# Dbn1, Drebrin in Rattus norvegicus

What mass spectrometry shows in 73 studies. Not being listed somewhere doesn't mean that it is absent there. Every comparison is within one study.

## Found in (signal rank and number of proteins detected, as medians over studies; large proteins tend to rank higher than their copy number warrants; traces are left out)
  cortical neurons [#80 of 4700 (1 study)]
  visual cortex [#83 of 1900 (1 study)]
  medial prefrontal cortex [#190 of 4500 (1 study)]
  medial amygdala [#250 of 4500 (1 study)]
  hippocampus [#250 of 4200 (10 studies, middle half 210 to 360)]
  nucleus accumbens [#330 of 5900 (2 studies, 230 to 430)]
  neocortex [#260 of 3300 (1 study)]
  heart primordium [#400 of 7200 (1 study)]
  INS-1 cells [#390 of 5000 (1 study)]
  cerebral cortex [#440 of 3900 (1 study)]
  lateral septum [#470 of 3800 (1 study)]
  primitive heart tube [#740 of 7100 (1 study)]
  bone marrow mesenchymal stromal cells [#750 of 7300 (1 study)]
  astrocytes [#530 of 3700 (1 study)]
  INS-1 832/13 cells [#540 of 3200 (1 study)]
  brain [#570 of 3200 (9 studies, middle half 330 to 700)]
  frontal cortex [#830 of 5800 (2 studies, 540 to 1100)]
  neurointermediate lobe of pituitary [#1200 of 7400 (2 studies, 1100 to 1200)]
  spinal cord [#1200 of 5500 (4 studies, 670 to 2100)]
  trigeminal ganglion [#1100 of 4800 (1 study)]
  INS-1E cells [#1300 of 6300 (2 studies, 300 to 2300)]
  spinal dorsal horn [#680 of 1700 (1 study)]
  cerebellum molecular layer [#1200 of 5100 (1 study)]
  cerebellar white matter [#1200 of 4900 (1 study)]
  oligodendrocyte precursor cells [#1100 of 3400 (1 study)]
  atrial cardiomyocytes [#1300 of 4400 (1 study)]
  cardiomyocytes [#1500 of 4700 (2 studies, 1500 to 1600)]
  glomerulus [#1800 of 6200 (1 study)]
  PC12 cells [#1500 of 3700 (2 studies, 990 to 1900)]
  R28 cells [#1800 of 4200 (1 study)]
  cardiac fibroblasts [#1600 of 2800 (1 study)]
  cardiomyocyte-neuron co-culture [#1600 of 2500 (1 study)]
  kidney [#2800 of 7300 (3 studies, 2700 to 4800)]
  heart [#2800 of 6500 (2 studies, 2700 to 2800)]
  spleen [#1800 of 2600 (1 study)]
  lung [#3100 of 7600 (2 studies, 2200 to 3900)]
  skeletal muscle [#2200 of 3400 (1 study)]
  right ventricle [#3100 of 5300 (1 study)]
  liver [#3000 of 5000 (2 studies, 1300 to 4700)]
  kidney tubules [#3500 of 5900 (1 study)]
  right atrium [#3500 of 5700 (1 study)]
  testis [#3600 of 5600 (1 study)]
  cultured neuronal cells [#4000 of 6300 (1 study)]
  left atrium [#3900 of 5600 (1 study)]

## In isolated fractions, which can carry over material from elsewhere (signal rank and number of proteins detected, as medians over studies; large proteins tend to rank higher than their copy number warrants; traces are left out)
  cultured neurons, membranes [#88 of 2300 (1 study)]
  INS-1E cells, nucleus [#200 of 9300 (1 study)]
  forebrain, postsynaptic density lattice [#57 of 360 (1 study)]
  hippocampus, synaptoneurosomes [#250 of 3800 (1 study)]
  hippocampus, synaptosomes [#250 of 2100 (1 study)]
  cardiomyocytes, membranes and myofilaments [#210 of 1500 (1 study)]
  prefrontal cortex, synaptosomes [#290 of 1800 (1 study)]
  frontal cortex, synaptosomes [#720 of 6700 (1 study)]
  striatum, membranes [#520 of 2400 (1 study)]
  INS-1E cells, membranes [#1400 of 9300 (1 study)]
  L6 myoblasts, membranes [#1600 of 6200 (1 study)]
  INS-1E cells, cytoplasm [#1700 of 6800 (1 study)]

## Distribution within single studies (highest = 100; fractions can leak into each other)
  brain 100, heart 6, spleen 6, lung 5, down to liver 1
  fractions of INS-1E cells: nucleus 100, membranes 6, cytoplasm 5, whole 3

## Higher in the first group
  hearts of young Sprague-Dawley rats, males and females pooled | doxorubicin vs saline | 1.6-fold (n=6)
  neonatal rat ventricular myocytes in culture | Tbx18 transduction vs GFP transduction | 2.3-fold (n=5)
  rat PC12 cells (total cell lysate) | ATG5 knockout vs wild type | 2.2-fold (n=3)
  primary cells from DMBA-induced mammary tumours of female Wistar rats, expanded in culture | 3D spheroid culture vs 2D monolayer culture | 3.6-fold (n=5)

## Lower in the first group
  primary oligodendrocyte precursor cells from neonatal rat cortex, differentiated in culture | 6 days of differentiation vs undifferentiated | 1.9-fold (n=2)

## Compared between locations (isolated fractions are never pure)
  Rattus norvegicus | brain vs liver | quantified only in brain (n=3)
  Rattus norvegicus | cardiac fibroblasts vs cardiomyocytes | 1.9-fold higher (n=3)
  femoral bone tissue of rats | defect callus with scaffold vs contralateral bone, non-diabetic rats, 21 days | 1.8-fold higher (n=4)
  femoral bone tissue of rats | defect callus with scaffold vs contralateral bone, diabetic rats, 21 days | 1.6-fold higher (n=4)
  Rattus norvegicus INS-1E cells | nucleus vs total lysate | 28-fold higher (n=3)
  Rattus norvegicus | tubules vs glomeruli, after ex vivo perifusion | 4.4-fold lower (n=3)
  Rattus norvegicus | liver vs brain | 82-fold lower (n=8, technical repeats)
  Rattus norvegicus | testis vs kidney | 1.5-fold lower (n=4)

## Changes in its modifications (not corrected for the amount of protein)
  S241 phosphorylation (Q07266): differentiated rat L6 myotubes | thapsigargin vs untreated | 3-fold higher (n=4)
  T392 phosphorylation (Q07266): differentiated rat L6 myotubes | TPA vs untreated | 2.2-fold lower (n=3)